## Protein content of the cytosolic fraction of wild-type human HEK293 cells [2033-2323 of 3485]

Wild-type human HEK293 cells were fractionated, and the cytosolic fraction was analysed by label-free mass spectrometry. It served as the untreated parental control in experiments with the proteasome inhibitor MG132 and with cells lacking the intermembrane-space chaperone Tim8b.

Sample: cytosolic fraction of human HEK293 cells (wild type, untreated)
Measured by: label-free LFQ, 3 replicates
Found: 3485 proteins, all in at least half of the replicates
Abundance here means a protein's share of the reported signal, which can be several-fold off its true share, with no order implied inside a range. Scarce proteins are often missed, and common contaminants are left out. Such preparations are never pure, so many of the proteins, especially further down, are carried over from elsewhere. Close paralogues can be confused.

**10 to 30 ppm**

| gene name | name |
| --- | --- |
| ACTMAP | Actin maturation protease |
| ADO | 2-aminoethanethiol dioxygenase |
| AFDN | Afadin |
| AFG2B | ATPase family gene 2 protein homolog B |
| AGO2 | Protein argonaute-2 |
| AKAP8 | A-kinase anchor protein 8 |
| AKT3 | RAC-gamma serine/threonine-protein kinase |
| ANAPC2 | Anaphase-promoting complex subunit 2 |
| ANKRD10 | Ankyrin repeat domain-containing protein 10 |
| AP2A2 | AP-2 complex subunit alpha-2 |
| APAF1 | Apoptotic protease-activating factor 1 |
| ARHGEF10 | Rho guanine nucleotide exchange factor 10 |
| ARL6IP4 | ADP-ribosylation factor-like protein 6-interacting protein 4 |
| ASCC2 | Activating signal cointegrator 1 complex subunit 2 |
| ASRGL1 | Isoaspartyl peptidase/L-asparaginase |
| ATG16L1 | Autophagy-related protein 16-1 |
| ATG2A | Autophagy-related protein 2 homolog A |
| ATG2B | Autophagy-related protein 2 homolog B |
| ATG5 | Autophagy protein 5 |
| BABAM1 | BRISC and BRCA1-A complex member 1 |
| BACC1 | BPTF-associated chromatin complex component 1 |
| BCR | Breakpoint cluster region protein |
| BICD2 | Protein bicaudal D homolog 2 |
| BPGM | Bisphosphoglycerate mutase |
| BRAF | Serine/threonine-protein kinase B-raf |
| BRK1 | Protein BRICK1 |
| BUD23 | 18S rRNA (guanine-N(7))-methyltransferase |
| C1QBP | Complement component 1 Q subcomponent-binding protein, mitochondrial |
| C8orf33 | UPF0488 protein C8orf33 |
| CALD1 | Caldesmon |
| CAMK2D | Calcium/calmodulin-dependent protein kinase type II subunit delta |
| CAMKK2 | Calcium/calmodulin-dependent protein kinase kinase 2 |
| CASP2 | Caspase-2 |
| CC2D1A | Coiled-coil and C2 domain-containing protein 1A |
| CCDC12 | Coiled-coil domain-containing protein 12 |
| CCDC22 | Coiled-coil domain-containing protein 22 |
| CCDC86 | Coiled-coil domain-containing protein 86 |
| CCNH | Cyclin-H |
| CCNT1 | Cyclin-T1 |
| CDK9 | Cyclin-dependent kinase 9 |
| CENPH | Centromere protein H |
| CEP43 | Centrosomal protein 43 |
| CFAP36 | Cilia- and flagella-associated protein 36 |
| CHAF1B | Chromatin assembly factor 1 subunit B |
| CHEK2 | Serine/threonine-protein kinase Chk2 |
| CHML | Rab proteins geranylgeranyltransferase component A 2 |
| CHMP2A | Charged multivesicular body protein 2a |
| CKMT1A | Creatine kinase U-type, mitochondrial |
| CNOT2 | CCR4-NOT transcription complex subunit 2 |
| COG3 | Conserved oligomeric Golgi complex subunit 3 |
| COG4 | Conserved oligomeric Golgi complex subunit 4 |
| CPPED1 | Serine/threonine-protein phosphatase CPPED1 |
| CSNK1D | Casein kinase I isoform delta |
| CSRP2 | Cysteine and glycine-rich protein 2 |
| CSTF1 | Cleavage stimulation factor subunit 1 |
| CSTF2 | Cleavage stimulation factor subunit 2 |
| DAXX | Death domain-associated protein 6 |
| DDHD2 | Triacylglycerol hydrolase DDHD2 |
| DDX56 | Probable ATP-dependent RNA helicase DDX56 |
| DESI1 | Desumoylating isopeptidase 1 |
| DFFB | DNA fragmentation factor subunit beta |
| DHX30 | ATP-dependent RNA helicase DHX30 |
| DHX38 | Pre-mRNA-splicing factor ATP-dependent RNA helicase PRP16 |
| DHX57 | Putative ATP-dependent RNA helicase DHX57 |
| DIMT1 | Dimethyladenosine transferase |
| DIP2B | Disco-interacting protein 2 homolog B |
| DNAAF10 | Dynein axonemal assembly factor 10 |
| DNAJC21 | DnaJ homolog subfamily C member 21 |
| DOCK7 | Dedicator of cytokinesis protein 7 |
| DPP8 | Dipeptidyl peptidase 8 |
| DTD1 | D-aminoacyl-tRNA deacylase 1 |
| DVL2 | Segment polarity protein dishevelled homolog DVL-2 |
| ECHDC1 | Ethylmalonyl-CoA decarboxylase |
| ECHS1 | Enoyl-CoA hydratase, mitochondrial |
| EEF2K | Eukaryotic elongation factor 2 kinase |
| EMG1 | Ribosomal RNA small subunit methyltransferase NEP1 |
| ERCC2 | General transcription and DNA repair factor IIH helicase subunit XPD |
| ERCC6L | DNA excision repair protein ERCC-6-like |
| ERI1 | 3'-5' exoribonuclease 1 |
| ERI3 | ERI1 exoribonuclease 3 |
| EXOC4 | Exocyst complex component 4 |
| EXOC8 | Exocyst complex component 8 |
| EXOSC1 | Exosome complex component CSL4 |
| EXOSC5 | Exosome complex component RRP46 |
| FAHD2A/FAHD2B | Oxaloacetate tautomerase FAHD2A, mitochondrial |
| FAM169A | Soluble lamin-associated protein of 75 kDa |
| FBXO21 | F-box only protein 21 |
| FCHO2 | F-BAR domain only protein 2 |
| FHL3 | Four and a half LIM domains protein 3 |
| FN3KRP | Ketosamine-3-kinase |
| FNTB | Protein farnesyltransferase subunit beta |
| GCC2 | GRIP and coiled-coil domain-containing protein 2 |
| GET4 | Golgi to ER traffic protein 4 homolog |
| GIT1 | ARF GTPase-activating protein GIT1 |
| GNB1L | Guanine nucleotide-binding protein subunit beta-like protein 1 |
| GNL2 | Nucleolar GTP-binding protein 2 |
| GOLPH3 | Golgi phosphoprotein 3 |
| GON7 | EKC/KEOPS complex subunit GON7 |
| GPN1 | GPN-loop GTPase 1 |
| GRIPAP1 | GRIP1-associated protein 1 |
| HAGH | Hydroxyacylglutathione hydrolase, mitochondrial |
| HCFC1 | Host cell factor 1 |
| HEATR6 | HEAT repeat-containing protein 6 |
| HIKESHI | Protein Hikeshi |
| HNRNPH2 | Heterogeneous nuclear ribonucleoprotein H2 |
| HNRNPLL | Heterogeneous nuclear ribonucleoprotein L-like |
| HNRNPUL2 | Heterogeneous nuclear ribonucleoprotein U-like protein 2 |
| HOOK3 | Protein Hook homolog 3 |
| HSPA2 | Heat shock-related 70 kDa protein 2 |
| IGF2BP2 | Insulin-like growth factor 2 mRNA-binding protein 2 |
| IK | Protein Red |
| IKBKG | NF-kappa-B essential modulator |
| INTS13 | Integrator complex subunit 13 |
| INTS14 | Integrator complex subunit 14 |
| IST1 | IST1 homolog |
| JMJD4 | 2-oxoglutarate and iron-dependent oxygenase JMJD4 |
| JPT2 | Jupiter microtubule associated homolog 2 |
| KATNB1 | Katanin p80 WD40 repeat-containing subunit B1 |
| KDM5C | Lysine-specific demethylase 5C |
| KIF15 | Kinesin-like protein KIF15 |
| LAGE3 | EKC/KEOPS complex subunit LAGE3 |
| LAMTOR5 | Ragulator complex protein LAMTOR5 |
| LAS1L | Ribosomal biogenesis protein LAS1L |
| LGALS3 | Galectin-3 |
| LIN28B | Protein lin-28 homolog B |
| LLGL1 | Lethal(2) giant larvae protein homolog 1 |
| LMNA | Prelamin-A/C |
| LRRFIP1 | Leucine-rich repeat flightless-interacting protein 1 |
| LSM1 | U6 snRNA-associated Sm-like protein LSm1 |
| LYAR | Cell growth-regulating nucleolar protein |
| MAD1L1 | Mitotic spindle assembly checkpoint protein MAD1 |
| MAEA | E3 ubiquitin-protein transferase MAEA |
| MAK16 | Protein MAK16 homolog |
| MAN2C1 | Alpha-mannosidase 2C1 |
| MANF | Mesencephalic astrocyte-derived neurotrophic factor |
| MAPK12 | Mitogen-activated protein kinase 12 |
| MAPKAPK2 | MAP kinase-activated protein kinase 2 |
| MAPKAPK3 | MAP kinase-activated protein kinase 3 |
| MEA1 | Male-enhanced antigen 1 |
| MESD | LRP chaperone MESD |
| MFAP1 | Microfibrillar-associated protein 1 |
| MICAL3 | [F-actin]-monooxygenase MICAL3 |
| MIF4GD | MIF4G domain-containing protein |
| MKI67 | Proliferation marker protein Ki-67 |
| MKRN2 | E3 ubiquitin-protein ligase makorin-2 |
| MNAT1 | CDK-activating kinase assembly factor MAT1 |
| MOCS3 | Adenylyltransferase and sulfurtransferase MOCS3 |
| MORF4L1 | Mortality factor 4-like protein 1 |
| MRFAP1 | MORF4 family-associated protein 1 |
| MSN | Moesin |
| MSTO1 | Protein misato homolog 1 |
| MTMR6 | Phosphatidylinositol-3,5-bisphosphate 3-phosphatase MTMR6 |
| MVD | Diphosphomevalonate decarboxylase |
| MYO1E | Unconventional myosin-Ie |
| NAF1 | H/ACA ribonucleoprotein complex non-core subunit NAF1 |
| NAT10 | RNA cytidine acetyltransferase |
| NDC80 | Kinetochore protein NDC80 homolog |
| NEDD4L | E3 ubiquitin-protein ligase NEDD4-like |
| NEFL | Neurofilament light polypeptide |
| NEK7 | Serine/threonine-protein kinase Nek7 |
| NFKB1 | Nuclear factor NF-kappa-B p105 subunit |
| NFKBIB | NF-kappa-B inhibitor beta |
| NIBAN1 | Protein Niban 1 |
| NMD3 | 60S ribosomal export protein NMD3 |
| NME3 | Nucleoside diphosphate kinase 3 |
| NOP14 | Nucleolar protein 14 |
| NSUN6 | tRNA (cytosine(72)-C(5))-methyltransferase NSUN6 |
| NUDT19 | Acyl-coenzyme A diphosphatase NUDT19 |
| NUP214 | Nuclear pore complex protein Nup214 |
| OSTF1 | Osteoclast-stimulating factor 1 |
| OTUD6B | Deubiquitinase OTUD6B |
| PABPN1 | Polyadenylate-binding protein 2 |
| PAK1 | Serine/threonine-protein kinase PAK 1 |
| PALD1 | Paladin |
| PARG | Poly(ADP-ribose) glycohydrolase |
| PAWR | PRKC apoptosis WT1 regulator protein |
| PAXX | Protein PAXX |
| PCM1 | Pericentriolar material 1 protein |
| PDCD2 | Programmed cell death protein 2 |
| PDE6D | Retinal rod rhodopsin-sensitive cGMP 3',5'-cyclic phosphodiesterase subunit delta |
| PDRG1 | p53 and DNA damage-regulated protein 1 |
| PGM2L1 | Glucose 1,6-bisphosphate synthase |
| PIK3R4 | Phosphoinositide 3-kinase regulatory subunit 4 |
| PIP4K2C | Phosphatidylinositol 5-phosphate 4-kinase type-2 gamma |
| PIR | Pirin |
| PKN2 | Serine/threonine-protein kinase N2 |
| PLA2G4A | Cytosolic phospholipase A2 |
| PLOD1 | Procollagen-lysine,2-oxoglutarate 5-dioxygenase 1 |
| POGLUT3 | Protein O-glucosyltransferase 3 |
| POLR2K | DNA-directed RNA polymerases I, II, and III subunit RPABC4 |
| POLR3D | DNA-directed RNA polymerase III subunit RPC4 |
| POMP | Proteasome maturation protein |
| POP4 | Ribonuclease P protein subunit p29 |
| PPM1E | Protein phosphatase 1E |
| PPP2R5A | Serine/threonine-protein phosphatase 2A 56 kDa regulatory subunit alpha isoform |
| PRKAA2 | 5'-AMP-activated protein kinase catalytic subunit alpha-2 |
| PRKG1 | cGMP-dependent protein kinase 1 |
| PRMT7 | Protein arginine N-methyltransferase 7 |
| PRPF38B | Pre-mRNA-splicing factor 38B |
| PSIP1 | PC4 and SFRS1-interacting protein |
| PTK2 | Focal adhesion kinase 1 |
| PXN | Paxillin |
| PYM1 | Partner of Y14 and mago |
| QPRT | Nicotinate-nucleotide pyrophosphorylase [carboxylating] |
| RAB21 | Ras-related protein Rab-21 |
| RABEPK | Rab9 effector protein with kelch motifs |
| RABGEF1 | Rab5 GDP/GTP exchange factor |
| RAD51C | DNA repair protein RAD51 homolog 3 |
| RANGRF | Ran guanine nucleotide release factor |
| RBM22 | Pre-mRNA-splicing factor RBM22 |
| RCC1 | Regulator of chromosome condensation |
| RDX | Radixin |
| RHOC | Rho-related GTP-binding protein RhoC |
| RMND5A | E3 ubiquitin-protein transferase RMND5A |
| RNF113A | E3 ubiquitin-protein ligase RNF113A |
| RNF14 | E3 ubiquitin-protein ligase RNF14 |
| RNF181 | E3 ubiquitin-protein ligase RNF181 |
| RNF20 | E3 ubiquitin-protein ligase BRE1A |
| RNGTT | mRNA-capping enzyme |
| RPF2 | Ribosome production factor 2 homolog |
| RPP38 | Ribonuclease P protein subunit p38 |
| RPP40 | Ribonuclease P protein subunit p40 |
| RPS6KA1 | Ribosomal protein S6 kinase alpha-1 |
| RPS6KA5 | Ribosomal protein S6 kinase alpha-5 |
| RRP1 | Ribosomal RNA processing protein 1 homolog A |
| SAMD4B | Protein Smaug homolog 2 |
| SASS6 | Spindle assembly abnormal protein 6 homolog |
| SCAF4 | SR-related and CTD-associated factor 4 |
| SDF2L1 | Stromal cell-derived factor 2-like protein 1 |
| SEPTIN8 | Septin-8 |
| SESN2 | Sestrin-2 |
| SHCBP1 | SHC SH2 domain-binding protein 1 |
| SLBP | Histone RNA hairpin-binding protein |
| SMAD3 | Mothers against decapentaplegic homolog 3 |
| SMN1 | Survival motor neuron protein |
| SNAPIN | SNARE-associated protein Snapin |
| SNCA | Alpha-synuclein |
| SNW1 | SNW domain-containing protein 1 |
| SON | Protein SON |
| SRPK2 | SRSF protein kinase 2 |
| SRSF10 | Serine/arginine-rich splicing factor 10 |
| STAG2 | Cohesin subunit SA-2 |
| STRIP1 | Striatin-interacting protein 1 |
| STRN | Striatin |
| SUMF2 | Inactive C-alpha-formylglycine-generating enzyme 2 |
| TACC1 | Transforming acidic coiled-coil-containing protein 1 |
| TBC1D23 | TBC1 domain family member 23 |
| TBL3 | Transducin beta-like protein 3 |
| TDP2 | Tyrosyl-DNA phosphodiesterase 2 |
| TJP2 | Tight junction protein 2 |
| TMF1 | TATA element modulatory factor |
| TOE1 | Target of EGR1 protein 1 |
| TOM1 | Target of Myb1 membrane trafficking protein |
| TP53 | Cellular tumor antigen p53 |
| TRAF2 | TNF receptor-associated factor 2 |
| TRAFD1 | TRAF-type zinc finger domain-containing protein 1 |
| TRAPPC4 | Trafficking protein particle complex subunit 4 |
| TRIM26 | Tripartite motif-containing protein 26 |
| TRIP6 | Thyroid receptor-interacting protein 6 |
| TSG101 | Tumor susceptibility gene 101 protein |
| TSR2 | Pre-rRNA-processing protein TSR2 homolog |
| TTC9C | Tetratricopeptide repeat protein 9C |
| TUFM | Elongation factor Tu, mitochondrial |
| UAP1L1 | UDP-N-acetylhexosamine pyrophosphorylase-like protein 1 |
| UBFD1 | Ubiquitin domain-containing protein UBFD1 |
| UBL7 | Ubiquitin-like protein 7 |
| UNC119 | Protein unc-119 homolog A |
| UQCRH | Cytochrome b-c1 complex subunit 6, mitochondrial |
| USP13 | Ubiquitin carboxyl-terminal hydrolase 13 |
| USP16 | Ubiquitin carboxyl-terminal hydrolase 16 |
| USP32 | Ubiquitin carboxyl-terminal hydrolase 32 |
| USP34 | Ubiquitin carboxyl-terminal hydrolase 34 |
| VAV2 | Guanine nucleotide exchange factor VAV2 |
| VIRMA | Protein virilizer homolog |
| VPS25 | Vacuolar protein-sorting-associated protein 25 |
| VPS36 | Vacuolar protein-sorting-associated protein 36 |
| WASHC4 | WASH complex subunit 4 |
| WASHC5 | WASH complex subunit 5 |
| WBP2 | WW domain-binding protein 2 |
| WDR36 | WD repeat-containing protein 36 |
| WDR45 | WD repeat domain phosphoinositide-interacting protein 4 |
| WDR73 | Integrator complex assembly factor WDR73 |
| XPO6 | Exportin-6 |
| YJU2 | Splicing factor YJU2 |
| ZC3H18 | Zinc finger CCCH domain-containing protein 18 |
| ZCCHC3 | Zinc finger CCHC domain-containing protein 3 |
| ZCCHC8 | Zinc finger CCHC domain-containing protein 8 |
| ZFYVE16 | Zinc finger FYVE domain-containing protein 16 |
| ZGPAT | Zinc finger CCCH-type with G patch domain-containing protein |
| ZNHIT2 | Zinc finger HIT domain-containing protein 2 |
| ZNHIT6 | Box C/D snoRNA protein 1 |